# PE O-40:1

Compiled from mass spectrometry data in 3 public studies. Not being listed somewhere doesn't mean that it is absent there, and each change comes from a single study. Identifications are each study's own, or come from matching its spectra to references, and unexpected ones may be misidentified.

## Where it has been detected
brain organoids (Homo sapiens): 1 study
MIA PaCa-2 cells (Homo sapiens): 1 study
RCC4 cells (Homo sapiens): 1 study